## Glyceraldehyde

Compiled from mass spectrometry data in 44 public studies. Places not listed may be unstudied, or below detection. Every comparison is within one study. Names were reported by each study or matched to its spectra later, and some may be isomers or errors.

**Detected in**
• blood serum (Homo sapiens): 4 studies
• blood plasma (Homo sapiens): 4 studies
• left ventricle (Homo sapiens): 3 studies
• liver (Mus musculus): 3 studies
• urine (Homo sapiens): 2 studies
• right ventricle (Homo sapiens): 2 studies
• whole animal (Aphaenogaster picea): 1 study
• cultured cells (Candida albicans): 1 study
• root (Cynodon transvaalensis with Belonolaimus longicaudatus): 1 study
• whole larva (Danio rerio): 1 study
• whole body (Drosophila melanogaster): 1 study
• whole body (Drosophila pseudoobscura): 1 study
• whole body (Drosophila sechellia): 1 study
• whole body (Drosophila simulans): 1 study
• fruit (Eriobotrya japonica): 1 study
• colonized wood (Exidia glandulosa with Fagus sylvatica): 1 study
• AML cell lines (Homo sapiens): 1 study
• liver (Homo sapiens): 1 study
• feces (Homo sapiens with microbial community): 1 study
• intestinal lumen (Homo sapiens): 1 study
• stool (Homo sapiens): 1 study
• BIN-67 cells (Homo sapiens): 1 study
• right atrium (Homo sapiens): 1 study
• colonized wood (Mucidula mucida with Fagus sylvatica): 1 study
• induced pluripotent stem cells (Mus musculus): 1 study
• embryonic stem cells (Mus musculus): 1 study
• hippocampus (Mus musculus): 1 study
• hypothalamus (Mus musculus): 1 study
• medulla (Mus musculus): 1 study
• midbrain (Mus musculus): 1 study
• olfactory bulb (Mus musculus): 1 study
• pons (Mus musculus): 1 study
• thalamus (Mus musculus): 1 study
• basal ganglia (Mus musculus): 1 study
• heart ventricle (Mus musculus): 1 study
• skeletal muscle (Mus musculus): 1 study
• subcutaneous adipose tissue (Mus musculus): 1 study
• hypothalamus neurons (Mus musculus): 1 study
• blood serum (Mus musculus): 1 study
• bone marrow-derived macrophages (Mus musculus): 1 study
• heart (Mus musculus): 1 study
• feces (Mus musculus): 1 study
• feces (Mus musculus with Limosilactobacillus reuteri): 1 study
• leaf (Panicum maximum): 1 study
• bone mesenchymal stem cells (Rattus norvegicus): 1 study
• cultured cells (Salmonella enterica subsp. enterica serovar Typhimurium): 1 study
• cultured cells (Streptococcus mutans): 1 study
• cultured cells (Streptococcus oralis): 1 study
• tadpole (Xenopus tropicalis): 1 study
• whole tadpole (Xenopus tropicalis): 1 study
• endosperm (Zea mays): 1 study
• kernel (Zea mays): 1 study
• leaf (Zea mays): 1 study
• leaf (Zea mays with Cochliobolus heterostrophus): 1 study

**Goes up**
• Cochliobolus heterostrophus inoculation vs mock, both after heat stress and return to 28°C — leaves of 14-day-old maize plants — 6.8x (n=4)
• high-fat diet vs normal chow diet — liver of adult male and female C57BL/6J mice — 1.7x (n=39)
• 31-day-old vs 5-day-old females — whole adult Drosophila melanogaster flies — 2.5x (n=3)

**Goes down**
• glucose deprivation (24 h) vs untreated — human BIN-67 ovarian cancer cells — quantified only in untreated (n=4)
• BPTES@MNT/PGA-coated titanium vs plain titanium — primary bone mesenchymal stem cells of young male rats cultured on titanium substrates — 1.6x (n=3)
• LPM virulence-inducing medium (20 h) vs LB rich medium — Salmonella Typhimurium ATCC 14028 cells grown in Luria-Bertani medium — 6x (n=3)
• LPM 20 h vs LPM 4 h — Salmonella Typhimurium ATCC 14028 cells grown in Luria-Bertani medium — 3.5x (n=3)
• 4T1 breast cancer (14 days) vs sham, in wild type — liver of adult female BALB/c mice — 1.9x (n=5)
• high-fat diet with 1.5% BHA vs high-fat diet alone — liver of adult male and female C57BL/6J mice — 1.7x (n=14)